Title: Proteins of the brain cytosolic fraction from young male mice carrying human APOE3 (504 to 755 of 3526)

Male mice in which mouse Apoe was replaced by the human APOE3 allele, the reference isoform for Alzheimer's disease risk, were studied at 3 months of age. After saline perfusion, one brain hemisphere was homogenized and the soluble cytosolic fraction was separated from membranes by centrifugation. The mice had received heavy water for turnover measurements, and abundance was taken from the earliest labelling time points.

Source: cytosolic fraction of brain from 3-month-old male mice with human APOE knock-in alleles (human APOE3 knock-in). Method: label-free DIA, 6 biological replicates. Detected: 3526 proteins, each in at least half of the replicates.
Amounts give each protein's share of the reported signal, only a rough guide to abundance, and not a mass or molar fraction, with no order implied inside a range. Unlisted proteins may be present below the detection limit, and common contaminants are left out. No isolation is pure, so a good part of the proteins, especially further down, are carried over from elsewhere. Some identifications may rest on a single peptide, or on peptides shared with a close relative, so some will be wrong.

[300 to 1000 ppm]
Atp2b1 – Plasma membrane calcium-transporting ATPase 1 [annotated in: cell membrane and basolateral cell membrane]
Ctbp1 – C-terminal-binding protein 1 [annotated in: cytoplasm and nucleus]
Glrx3 – Glutaredoxin-3 [annotated in: cytoplasm and cytosol]
Pcbp2 – Poly(rC)-binding protein 2 [annotated in: nucleus and cytoplasm]
Rps10 – Small ribosomal subunit protein eS10 [annotated in: cytoplasm and nucleus]
Skp1 – S-phase kinase-associated protein 1
Vapa – Vesicle-associated membrane protein-associated protein A [annotated in: endoplasmic reticulum and cell membrane]

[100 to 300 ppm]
Abi2 – Abl interactor 2 [annotated in: cell projection and lamellipodium]
Acat2 – Acetyl-CoA acetyltransferase, cytosolic [annotated in: cytoplasm and cytosol]
Acot13 – Acyl-coenzyme A thioesterase 13 [annotated in: cytoplasm and cytosol]
Acot2 – Acyl-coenzyme A thioesterase 2, mitochondrial [annotated in: mitochondrion]
Acsf2 – Medium-chain acyl-CoA ligase ACSF2, mitochondrial [annotated in: mitochondrion]
Acyp2 – Acylphosphatase-2
Add2 – Beta-adducin [annotated in: cytoplasm and cytoskeleton]
Adss1 – Adenylosuccinate synthetase isozyme 1 [annotated in: cytoplasm and membrane]
Adss2 – Adenylosuccinate synthetase isozyme 2 [annotated in: cytoplasm and mitochondrion]
Ahcyl2 – Putative adenosylhomocysteinase 3 [annotated in: cytoplasm and microsome]
Ak3 – GTP:AMP phosphotransferase AK3, mitochondrial [annotated in: mitochondrion]
Aldh9a1 – 4-trimethylaminobutyraldehyde dehydrogenase [annotated in: cytoplasm and cytosol]
Anp32a – Acidic leucine-rich nuclear phosphoprotein 32 family member A [annotated in: nucleus and cytoplasm]
Ap1m1 – AP-1 complex subunit mu-1 [annotated in: Golgi and cytoplasmic vesicle]
Ap3b2 – AP-3 complex subunit beta-2 [annotated in: cytoplasmic vesicle and clathrin-coated vesicle membrane]
Ap3d1 – AP-3 complex subunit delta-1 [annotated in: cytoplasm and Golgi]
Apoa1 – Apolipoprotein A-I [annotated in: secreted]
Arhgap1 – Rho GTPase-activating protein 1 [annotated in: cytoplasm]
Arl3 – ADP-ribosylation factor-like protein 3 [annotated in: Golgi and cytoplasm]
Aspa – Aspartoacylase [annotated in: cytoplasm and nucleus]
Ass1 – Argininosuccinate synthase [annotated in: cytoplasm and cytosol]
Atic – Bifunctional purine biosynthesis protein ATIC [annotated in: cytoplasm and cytosol]
Atp1b2 – Sodium/potassium-transporting ATPase subunit beta-2 [annotated in: cell membrane]
Atp2a2 – Sarcoplasmic/endoplasmic reticulum calcium ATPase 2 [annotated in: endoplasmic reticulum and sarcoplasmic reticulum membrane]
Atp2b2 – Plasma membrane calcium-transporting ATPase 2 [annotated in: cell membrane and apical cell membrane]
Atp6v1f – V-type proton ATPase subunit F [annotated in: cytoplasmic vesicle and secretory vesicle]
Basp1 – Brain acid soluble protein 1 [annotated in: cell membrane and cell projection]
Bcat1 – Branched-chain-amino-acid aminotransferase, cytosolic [annotated in: cytoplasm]
Blvra – Biliverdin reductase A [annotated in: cytoplasm and cytosol]
Bphl – Serine hydrolase BPHL [annotated in: mitochondrion]
Bpnt1 – 3'(2'),5'-bisphosphate nucleotidase 1
Cab39 – Calcium-binding protein 39 [annotated in: cytoplasm]
Cacybp – Calcyclin-binding protein [annotated in: nucleus and cytoplasm]
Carhsp1 – Calcium-regulated heat stable protein 1 [annotated in: cytoplasm and p-body]
Cops2 – COP9 signalosome complex subunit 2 [annotated in: cytoplasm and nucleus]
Cops4 – COP9 signalosome complex subunit 4 [annotated in: cytoplasm and nucleus]
Cops5 – COP9 signalosome complex subunit 5 [annotated in: cytoplasm and cytosol]
Cops6 – COP9 signalosome complex subunit 6 [annotated in: cytoplasm and nucleus]
Cops8 – COP9 signalosome complex subunit 8 [annotated in: cytoplasm and nucleus]
Coro1b – Coronin-1B [annotated in: cytoplasm and cytoskeleton]
Coro1c – Coronin-1C [annotated in: cell membrane and cell projection]
Cpne6 – Copine-6 [annotated in: cytoplasm and cell membrane]
Crk – Adapter molecule crk [annotated in: cytoplasm and cell membrane]
Crkl – Crk-like protein
Cse1l – Exportin-2 [annotated in: cytoplasm and nucleus]
Cst3 – Cystatin-C [annotated in: secreted]
Ctsb – Cathepsin B [annotated in: lysosome and melanosome]
Cul5 – Cullin-5 [annotated in: nucleus]
Cuta – Protein CutA
Cyfip2 – Cytoplasmic FMR1-interacting protein 2 [annotated in: cytoplasm and nucleus]
Dars1 – Aspartate--tRNA ligase, cytoplasmic [annotated in: cytoplasm]
Dbn1 – Drebrin [annotated in: cytoplasm and cell projection]
Dclk1 – Serine/threonine-protein kinase DCLK1
Dctn1 – Dynactin subunit 1 [annotated in: cytoplasm and cytoskeleton]
Ddb1 – DNA damage-binding protein 1 [annotated in: cytoplasm and nucleus]
Ddc – Aromatic-L-amino-acid decarboxylase
Dmtn – Dematin [annotated in: cytoplasm and cytosol]
Dmxl2 – DmX-like protein 2 [annotated in: cytoplasmic vesicle and secretory vesicle]
Dnpep – Aspartyl aminopeptidase [annotated in: cytoplasm]
Dusp3 – Dual specificity protein phosphatase 3 [annotated in: nucleus and cytoplasm]
Dync1i1 – Cytoplasmic dynein 1 intermediate chain 1 [annotated in: cytoplasm and chromosome]
Dync1li1 – Cytoplasmic dynein 1 light intermediate chain 1 [annotated in: cytoplasm and chromosome]
Dynll2 – Dynein light chain 2, cytoplasmic [annotated in: cytoplasm and cytoskeleton]
Eef1d – Elongation factor 1-delta [annotated in: nucleus]
Eif3c – Eukaryotic translation initiation factor 3 subunit C [annotated in: cytoplasm]
Elob – Elongin-B [annotated in: nucleus]
Endod1 – Endonuclease domain-containing 1 protein [annotated in: secreted]
Eno3 – Beta-enolase [annotated in: cytoplasm]
Ensa – Alpha-endosulfine [annotated in: cytoplasm]
Epb41l2 – Band 4.1-like protein 2 [annotated in: cytoplasm and cytoskeleton]
Epn1 – Epsin-1 [annotated in: cytoplasm and cell membrane]
Erp29 – Endoplasmic reticulum resident protein 29 [annotated in: endoplasmic reticulum and melanosome]
Fah – Fumarylacetoacetase
Fbxo2 – F-box only protein 2 [annotated in: cytoplasm and microsome membrane]
Fkbp4 – Peptidyl-prolyl cis-trans isomerase FKBP4 [annotated in: cytoplasm and cytosol]
G6pdx – Glucose-6-phosphate 1-dehydrogenase X [annotated in: cytoplasm and cytosol]
Gad1 – Glutamate decarboxylase 1
Gars1 – Glycine--tRNA ligase [annotated in: cytoplasm and mitochondrion]
Gmfb – Glia maturation factor beta
Gmps – GMP synthase [glutamine-hydrolyzing] [annotated in: cytoplasm and cytosol]
Gnai1 – Guanine nucleotide-binding protein G(i) subunit alpha-1 [annotated in: nucleus and cytoplasm]
Gnai2 – Guanine nucleotide-binding protein G(i) subunit alpha-2 [annotated in: cytoplasm and cytoskeleton]
Gpm6a – Neuronal membrane glycoprotein M6-a [annotated in: cell membrane and cell projection]
Gsk3a – Glycogen synthase kinase-3 alpha
Hadh – Hydroxyacyl-coenzyme A dehydrogenase, mitochondrial [annotated in: mitochondrion and nucleus]
Hdac2 – Histone deacetylase 2 [annotated in: nucleus and cytoplasm]
Hdgf – Hepatoma-derived growth factor [annotated in: nucleus and cytoplasm]
Hdgfl3 – Hepatoma-derived growth factor-related protein 3 [annotated in: nucleus]
Hibadh – 3-hydroxyisobutyrate dehydrogenase, mitochondrial [annotated in: mitochondrion]
Hk2 – Hexokinase-2 [annotated in: mitochondrion and cytoplasm]
Hnrnpa1 – Heterogeneous nuclear ribonucleoprotein A1 [annotated in: nucleus and cytoplasm]
Hnrnpa3 – Heterogeneous nuclear ribonucleoprotein A3 [annotated in: nucleus]
Hsd17b10 – 3-hydroxyacyl-CoA dehydrogenase type-2 [annotated in: mitochondrion]
Hspa1a – Heat shock 70 kDa protein 1A [annotated in: cytoplasm and nucleus]
Idh3g – Isocitrate dehydrogenase [NAD] subunit gamma 1, mitochondrial [annotated in: mitochondrion]
Kbtbd11 – Kelch repeat and BTB domain-containing protein 11
Khsrp – Far upstream element-binding protein 2 [annotated in: nucleus and cytoplasm]
Kiaa0513 – Uncharacterized protein KIAA0513
Kif21a – Kinesin-like protein KIF21A [annotated in: cytoplasm and cytoskeleton]
Klc1 – Kinesin light chain 1 [annotated in: cell projection and growth cone]
Lancl1 – Glutathione S-transferase LANCL1 [annotated in: cytoplasm and cell membrane]
Lancl2 – LanC-like protein 2 [annotated in: nucleus and cytoplasm]
Mal2 – Protein MAL2 [annotated in: cell membrane and apical cell membrane]
Map2k4 – Dual specificity mitogen-activated protein kinase kinase 4 [annotated in: cytoplasm and nucleus]
Marcks – Myristoylated alanine-rich C-kinase substrate [annotated in: cell membrane and cytoplasm]
Mars1 – Methionine--tRNA ligase, cytoplasmic [annotated in: cytoplasm and cytosol]
Mat2a – S-adenosylmethionine synthase isoform type-2
Mat2b – Methionine adenosyltransferase 2 subunit beta
Me1 – NADP-dependent malic enzyme [annotated in: cytoplasm]
Mpi – Mannose-6-phosphate isomerase [annotated in: cytoplasm]
Mpp2 – MAGUK p55 subfamily member 2 [annotated in: cell projection and dendrite]
Myl6 – Myosin light polypeptide 6
Naca – Nascent polypeptide-associated complex subunit alpha, muscle-specific form [annotated in: cytoplasm and nucleus]
Nap1l1 – Nucleosome assembly protein 1-like 1 [annotated in: nucleus and cytoplasm]
Nap1l4 – Nucleosome assembly protein 1-like 4 [annotated in: nucleus and cytoplasm]
Napa – Alpha-soluble NSF attachment protein [annotated in: cell membrane]
Napb – Beta-soluble NSF attachment protein [annotated in: membrane]
Nars1 – Asparagine--tRNA ligase, cytoplasmic [annotated in: cytoplasm]
Naxe – NAD(P)H-hydrate epimerase [annotated in: mitochondrion and secreted]
Nckap1 – Nck-associated protein 1 [annotated in: cell membrane and cell projection]
Ndrg4 – Protein NDRG4 [annotated in: cytoplasm and cytosol]
Nefh – Neurofilament heavy polypeptide [annotated in: cytoplasm and cytoskeleton]
Nipsnap2 – Protein NipSnap homolog 2 [annotated in: mitochondrion and cytoplasm]
Nmral1 – NmrA-like family domain-containing protein 1 [annotated in: cytoplasm and perinuclear region]
Npm1 – Nucleophosmin [annotated in: nucleus and nucleolus]
Nrcam – Neuronal cell adhesion molecule [annotated in: cell membrane and cell projection]
Oat – Ornithine aminotransferase, mitochondrial [annotated in: mitochondrion]
Osbpl1a – Oxysterol-binding protein-related protein 1 [annotated in: late endosome]
Oxr1 – Oxidation resistance protein 1 [annotated in: mitochondrion and nucleus]
P4hb – Protein disulfide-isomerase [annotated in: endoplasmic reticulum and melanosome]
Pafah1b3 – Platelet-activating factor acetylhydrolase IB subunit alpha1 [annotated in: cytoplasm]
Paics – Bifunctional phosphoribosylaminoimidazole carboxylase/phosphoribosylaminoimidazole succinocarboxamide synthetase
Pbp2 – Phosphatidylethanolamine-binding protein 2 [annotated in: cytoplasm]
Pcca – Propionyl-CoA carboxylase alpha chain, mitochondrial [annotated in: mitochondrion]
Pdap1 – 28 kDa heat- and acid-stable phosphoprotein
Pde1a – Dual specificity calcium/calmodulin-dependent 3',5'-cyclic nucleotide phosphodiesterase 1A [annotated in: cell projection and cilium]
Pdia6 – Protein disulfide-isomerase A6 [annotated in: endoplasmic reticulum and cell membrane]
Pea15 – Astrocytic phosphoprotein PEA-15 [annotated in: cytoplasm]
Pgd – 6-phosphogluconate dehydrogenase, decarboxylating [annotated in: cytoplasm]
Pgls – 6-phosphogluconolactonase [annotated in: cytoplasm]
Pld3 – 5'-3' exonuclease PLD3 [annotated in: endoplasmic reticulum and lysosome]
Pnp – Purine nucleoside phosphorylase [annotated in: cytoplasm]
Ppa2 – Inorganic pyrophosphatase 2, mitochondrial [annotated in: mitochondrion]
Ppp3cc – Serine/threonine-protein phosphatase 2B catalytic subunit gamma isoform [annotated in: mitochondrion]
Ppp5c – Serine/threonine-protein phosphatase 5 [annotated in: nucleus and cytoplasm]
Prep – Prolyl endopeptidase [annotated in: cytoplasm]
Prkaca – cAMP-dependent protein kinase catalytic subunit alpha [annotated in: cytoplasm and cell membrane]
Prmt1 – Protein arginine N-methyltransferase 1 [annotated in: nucleus and nucleoplasm]
Prpsap2 – Phosphoribosyl pyrophosphate synthase-associated protein 2
Psd3 – PH and SEC7 domain-containing protein 3 [annotated in: cell membrane and cell projection]
Psma2 – Proteasome subunit alpha type-2 [annotated in: cytoplasm and nucleus]
Psma5 – Proteasome subunit alpha type-5 [annotated in: cytoplasm and nucleus]
Psmb5 – Proteasome subunit beta type-5 [annotated in: cytoplasm and nucleus]
Psmc2 – 26S proteasome regulatory subunit 7 [annotated in: cytoplasm]
Psmc3 – 26S proteasome regulatory subunit 6A [annotated in: cytoplasm and nucleus]
Psmc5 – 26S proteasome regulatory subunit 8 [annotated in: cytoplasm and nucleus]
Psmc6 – 26S proteasome regulatory subunit 10B [annotated in: cytoplasm and nucleus]
Psmd2 – 26S proteasome non-ATPase regulatory subunit 2
Psph – Phosphoserine phosphatase [annotated in: cytoplasm and cytosol]
Ptpn11 – Tyrosine-protein phosphatase non-receptor type 11 [annotated in: cytoplasm]
Purb – Transcriptional regulator protein Pur-beta [annotated in: nucleus]
Pygl – Glycogen phosphorylase, liver form [annotated in: cytoplasm and cytosol]
Rab1b – Ras-related protein Rab-1B [annotated in: cytoplasm and membrane]
Rab3c – Ras-related protein Rab-3C [annotated in: cell membrane]
Rab6a – Ras-related protein Rab-6A [annotated in: Golgi and cytoplasmic vesicle]
Rad23b – UV excision repair protein RAD23 homolog B [annotated in: nucleus and cytoplasm]
Rala – Ras-related protein Ral-A [annotated in: cell membrane and cleavage furrow]
Ranbp1 – Ran-specific GTPase-activating protein
Rgs6 – Regulator of G-protein signaling 6 [annotated in: cytoplasm and cytosol]
Rhoa – Transforming protein RhoA [annotated in: cell membrane and cytoplasm]
Rogdi – Protein rogdi homolog [annotated in: nucleus and presynapse]
Rpl11 – Large ribosomal subunit protein uL5 [annotated in: nucleus and nucleolus]
Rpl12 – Large ribosomal subunit protein uL11 [annotated in: cytoplasm]
Rpl17 – Large ribosomal subunit protein uL22 [annotated in: cytoplasm]
Rpl18 – Large ribosomal subunit protein eL18 [annotated in: cytoplasm and cytosol]
Rpl21 – Large ribosomal subunit protein eL21 [annotated in: cytoplasm and cytosol]
Rpl23 – Large ribosomal subunit protein uL14 [annotated in: cytoplasm]
Rpl23a – Large ribosomal subunit protein uL23 [annotated in: cytoplasm and nucleus]
Rpl24 – Large ribosomal subunit protein eL24 [annotated in: cytoplasm]
Rpl26 – Large ribosomal subunit protein uL24 [annotated in: cytoplasm]
Rpl27 – Large ribosomal subunit protein eL27 [annotated in: cytoplasm and cytosol]
Rpl5 – Large ribosomal subunit protein uL18 [annotated in: cytoplasm and nucleus]
Rplp1 – Large ribosomal subunit protein P1
Rps13 – Small ribosomal subunit protein uS15 [annotated in: cytoplasm and nucleus]
Rps19 – Small ribosomal subunit protein eS19 [annotated in: cytoplasm and nucleus]
Rps3a – Small ribosomal subunit protein eS1 [annotated in: cytoplasm and nucleus]
Rps8 – Small ribosomal subunit protein eS8 [annotated in: cytoplasm and membrane]
Rtcb – RNA-splicing ligase RtcB homolog [annotated in: nucleus and cytoplasm]
Rufy3 – Protein RUFY3 [annotated in: cytoplasm and endomembrane system]
Sar1a – Small COPII coat GTPase SAR1A [annotated in: endoplasmic reticulum and Golgi]
Sec14l2 – SEC14-like protein 2 [annotated in: cytoplasm and nucleus]
Selenbp1 – Methanethiol oxidase [annotated in: nucleus and cytoplasm]
Septin4 – Septin-4 [annotated in: cytoplasm and cell projection]
Septin8 – Septin-8 [annotated in: cytoplasm and cytoskeleton]
Serpinb1a – Leukocyte elastase inhibitor A [annotated in: secreted and cytoplasm]
Serpinb6 – Serpin B6 [annotated in: cytoplasm]
Set – Protein SET [annotated in: cytoplasm and cytosol]
Sgip1 – SH3-containing GRB2-like protein 3-interacting protein 1 [annotated in: membrane and clathrin-coated pit]
Sh3bgrl3 – SH3 domain-binding glutamic acid-rich-like protein 3 [annotated in: cytoplasm and cytosol]
Sh3glb2 – Endophilin-B2 [annotated in: cytoplasm]
Slc17a7 – Vesicular glutamate transporter 1 [annotated in: cytoplasmic vesicle and secretory vesicle]
Slc1a3 – Excitatory amino acid transporter 1 [annotated in: cell membrane]
Slc32a1 – Vesicular inhibitory amino acid transporter [annotated in: cytoplasmic vesicle membrane and presynapse]
Slc6a11 – Sodium- and chloride-dependent GABA transporter 3 [annotated in: cell membrane]
Smap1 – Stromal membrane-associated protein 1 [annotated in: cell membrane]
Snx1 – Sorting nexin-1 [annotated in: endosome membrane and Golgi]
Snx12 – Sorting nexin-12 [annotated in: membrane]
Srr – Serine racemase
Stk32c – Serine/threonine-protein kinase 32C
Sult4a1 – Sulfotransferase 4A1 [annotated in: cytoplasm]
Sv2a – Synaptic vesicle glycoprotein 2A [annotated in: presynapse and cytoplasmic vesicle]
Sv2b – Synaptic vesicle glycoprotein 2B [annotated in: cytoplasmic vesicle and secretory vesicle]
Synrg – Synergin gamma [annotated in: cytoplasm and cytosol]
Syt2 – Synaptotagmin-2 [annotated in: cytoplasmic vesicle and secretory vesicle]
Syt5 – Synaptotagmin-5 [annotated in: cytoplasmic vesicle and secretory vesicle]
Tbcb – Tubulin-folding cofactor B [annotated in: cytoplasm and cytoskeleton]
Tf – Serotransferrin [annotated in: secreted]
Thop1 – Thimet oligopeptidase [annotated in: cytoplasm]
Tln2 – Talin-2 [annotated in: cytoplasm and cell junction]
Tpt1 – Translationally-controlled tumor protein [annotated in: cytoplasm]
Tsn – Translin [annotated in: cytoplasm and nucleus]
Tuba8 – Tubulin alpha-8 chain [annotated in: cytoplasm and cytoskeleton]
Tubb1 – Tubulin beta-1 chain [annotated in: cytoplasm and cytoskeleton]
Tufm – Elongation factor Tu, mitochondrial [annotated in: mitochondrion]
Twf1 – Twinfilin-1 [annotated in: cytoplasm and cytoskeleton]
Txndc17 – Thioredoxin domain-containing protein 17 [annotated in: cytoplasm]
Txnrd1 – Thioredoxin reductase 1, cytoplasmic [annotated in: cytoplasm]
Ube2d2b – Ubiquitin-conjugating enzyme E2 D2B
Ube2d3 – Ubiquitin-conjugating enzyme E2 D3 [annotated in: cell membrane and endosome membrane]
Ube2v1 – Ubiquitin-conjugating enzyme E2 variant 1 [annotated in: nucleus]
Ubfd1 – Ubiquitin domain-containing protein UBFD1
Ubl4a – Ubiquitin-like protein 4A [annotated in: cytoplasm and cytosol]
Ubqln2 – Ubiquilin-2 [annotated in: cytoplasm and nucleus]
Uchl3 – Ubiquitin carboxyl-terminal hydrolase isozyme L3 [annotated in: cytoplasm]
Ugp2 – UTP--glucose-1-phosphate uridylyltransferase [annotated in: cytoplasm]
Uqcrc2 – Cytochrome b-c1 complex subunit 2, mitochondrial [annotated in: mitochondrion]
Uso1 – General vesicular transport factor p115 [annotated in: cytoplasm and cytosol]
Vapb – Vesicle-associated membrane protein-associated protein B [annotated in: endoplasmic reticulum]
Vars1 – Valine--tRNA ligase
Vat1 – Synaptic vesicle membrane protein VAT-1 homolog [annotated in: cytoplasm and mitochondrion]
Vcpip1 – Deubiquitinating protein VCPIP1 [annotated in: nucleus and cytoplasm]
Vps26b – Vacuolar protein sorting-associated protein 26B [annotated in: cytoplasm and membrane]
Wars1 – Tryptophan--tRNA ligase, cytoplasmic [annotated in: cytoplasm]
Wbp2 – WW domain-binding protein 2 [annotated in: cytoplasm and nucleus]
Yars1 – Tyrosine--tRNA ligase, cytoplasmic [annotated in: cytoplasm and nucleus]